Equus caballus Carboxymethylenebutenolidase homolog (CMBL)

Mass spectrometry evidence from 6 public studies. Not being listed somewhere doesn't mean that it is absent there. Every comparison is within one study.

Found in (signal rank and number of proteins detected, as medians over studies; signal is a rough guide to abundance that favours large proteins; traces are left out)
- left ventricle | no. 540 of 3600 (2 studies, 460 to 620)
- right ventricle | no. 670 of 4600 (1 study)
- left atrium | no. 600 of 3100 (3 studies, 420 to 650)
- right atrium | no. 680 of 3900 (2 studies, 570 to 790)
- articular cartilage | no. 620 of 3000 (1 study)
- superficial digital flexor tendon | no. 1200 of 4600 (1 study)
- deep digital flexor tendon | no. 1100 of 3900 (1 study)
- common digital extensor tendon | no. 1200 of 3800 (1 study)
- endometrium | no. 1000 of 2000 (1 study)